## Ubiquitin-protein ligase E3A (Ube3a) in Rattus norvegicus [F1M7B8]

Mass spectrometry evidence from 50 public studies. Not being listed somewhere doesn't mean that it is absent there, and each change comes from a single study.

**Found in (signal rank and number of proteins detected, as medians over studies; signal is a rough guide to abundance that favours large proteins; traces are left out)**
- primitive heart tube [rank 860 of 7100 (1 study)]
- neurointermediate lobe of pituitary [rank 960 of 7400 (2 studies, 890 to 1000)]
- heart primordium [rank 1100 of 7200 (1 study)]
- spermatids [rank 930 of 4200 (1 study)]
- PC12 cells [rank 910 of 3900 (1 study)]
- spermatocytes [rank 1100 of 4300 (1 study)]
- cortical neurons [rank 1200 of 4700 (1 study)]
- spinal cord [rank 1600 of 6700 (2 studies, 1400 to 1900)]
- cerebral cortex [rank 1300 of 3900 (1 study)]
- testis [rank 1700 of 5600 (1 study)]
- INS-1E cells [rank 2200 of 10000 (1 study)]
- cerebellar white matter [rank 1600 of 4900 (1 study)]
- cerebellum molecular layer [rank 1800 of 5100 (1 study)]
- cardiomyocytes [rank 1600 of 4200 (2 studies, 1200 to 2100)]
- right atrium [rank 1900 of 5700 (1 study)]
- cultured neuronal cells [rank 2100 of 6300 (1 study)]
- left atrium [rank 2000 of 5600 (1 study)]
- frontal cortex [rank 2000 of 5800 (2 studies, 1300 to 2800)]
- thymus [rank 1700 of 3800 (1 study)]
- kidney [rank 2500 of 7300 (3 studies, 2300 to 3800)]
- medial prefrontal cortex [rank 2000 of 4500 (1 study)]
- Sertoli cells [rank 2000 of 4400 (1 study)]
- right ventricle [rank 2200 of 5300 (1 study)]
- hippocampus [rank 2300 of 5200 (6 studies, 1400 to 2700)]
- R28 cells [rank 2100 of 4200 (1 study)]
- left ventricle [rank 2400 of 5400 (1 study)]
- lung [rank 2800 of 7600 (2 studies, 2600 to 3100)]
- bone marrow mesenchymal stromal cells [rank 2800 of 7300 (1 study)]
- heart left ventricle [rank 1900 of 3300 (2 studies, 1600 to 2200)]
- nucleus accumbens [rank 2500 of 5900 (2 studies, 2500 to 2600)]
- NR8383 cells [rank 2600 of 6000 (1 study)]
- oligodendrocyte precursor cells [rank 2000 of 3400 (1 study)]
- brain [rank 2200 of 3900 (3 studies, 2000 to 2300)]
- kidney tubules [rank 2700 of 5900 (1 study)]
- heart [rank 2600 of 5500 (4 studies, 2100 to 2900)]
- skeletal muscle [rank 2100 of 3400 (1 study)]
- INS-1 cells [rank 2400 of 4600 (1 study)]
- astrocytes [rank 2200 of 3700 (1 study)]
- medial amygdala [rank 2500 of 4500 (1 study)]
- trigeminal ganglion [rank 2600 of 4800 (1 study)]
- RCS cells [rank 2300 of 3400 (1 study)]
- liver [rank 2800 of 4600 (3 studies, 2100 to 2900)]
- submandibular gland [rank 3200 of 4700 (1 study)]
- glomerulus [rank 3900 of 6200 (1 study)]

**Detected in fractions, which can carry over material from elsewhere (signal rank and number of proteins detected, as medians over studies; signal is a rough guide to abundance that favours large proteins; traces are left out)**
- INS-1E cells, cytoplasm [rank 1500 of 6800 (1 study)]
- frontal cortex, synaptosomes [rank 1700 of 6700 (1 study)]
- L6 myoblasts, membranes [rank 1700 of 6200 (1 study)]

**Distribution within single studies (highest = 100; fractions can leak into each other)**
- testis 100, skeletal muscle 62, kidney 55, lung 49
- fractions of INS-1E cells: cytoplasm 100, whole 52, membranes 22, nucleus 7

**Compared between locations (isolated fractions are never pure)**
- membrane fraction vs total lysate, in Rattus norvegicus INS-1E cells: 3-fold lower (n=3)
- nucleus vs total lysate, in Rattus norvegicus INS-1E cells: 7.8-fold lower (n=3)
- tubules vs glomeruli, after ex vivo perifusion, in Rattus norvegicus: 2.7-fold higher (n=3)
- testis vs kidney, in Rattus norvegicus: 1.8-fold higher (n=4)